== Trehalose exposure and negative-mode metabolites of a totally drug-resistant Mycobacterium tuberculosis isolate ==

A clinical Mycobacterium tuberculosis isolate described as totally drug-resistant, meaning resistant to all first- and second-line drugs tested, was grown on agar-supported filters to mid-log phase. It was then exposed to 20 mM trehalose or left untreated, and its metabolism was quenched in cold organic solvent. Trehalose, a glucose disaccharide, feeds both cell-envelope glycolipid synthesis and central carbon metabolism. The study links a shift toward the latter use with persister formation and the development of drug resistance.

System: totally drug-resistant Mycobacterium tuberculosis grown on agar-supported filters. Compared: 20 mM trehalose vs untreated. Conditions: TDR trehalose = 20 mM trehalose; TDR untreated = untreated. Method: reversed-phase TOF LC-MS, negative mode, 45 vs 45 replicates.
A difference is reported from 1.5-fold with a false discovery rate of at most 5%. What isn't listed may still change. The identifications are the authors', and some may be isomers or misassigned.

Of 27 compounds compared, 4 were higher and none lower in “TDR trehalose” than in “TDR untreated”.

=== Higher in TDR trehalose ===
  Hexose phosphate; 2.2-fold, 37/45 agree
  N-Acetylglucosamine 1-phosphate; 1.6-fold, 39/45 agree
  N-Acetylglucosamine 6-phosphate; 1.6-fold, 39/45 agree
  Isopropylmalic acid; 1.5-fold, 39/45 agree

Hexose phosphates show the largest rise, followed by the two N-acetylglucosamine phosphates. This points to trehalose-derived glucose moving into glycolysis and amino-sugar synthesis. Isopropylmalate, an intermediate of leucine biosynthesis, also increases.